Title: RPS6, 40S ribosomal protein S6 in Equus caballus

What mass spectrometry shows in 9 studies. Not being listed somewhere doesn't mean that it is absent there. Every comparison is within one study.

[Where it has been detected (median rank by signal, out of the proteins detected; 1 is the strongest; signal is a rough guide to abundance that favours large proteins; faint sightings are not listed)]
- articular cartilage | #66 of 3000 (1 study)
- endometrium | #270 of 2000 (1 study)
- superficial digital flexor tendon | #430 of 4600 (1 study)
- common digital extensor tendon | #460 of 3800 (1 study)
- deep digital flexor tendon | #470 of 3900 (1 study)
- dental pulp | #280 of 880 (1 study)
- yolk sac fluid | #320 of 660 (1 study)
- right ventricle | #930 of 4600 (1 study)
- myofibroblasts | #850 of 3200 (1 study)
- left atrium | #980 of 3100 (3 studies, 770 to 1400)
- left ventricle | #1100 of 3600 (2 studies, 780 to 1400)
- right atrium | #1300 of 3900 (2 studies, 990 to 1600)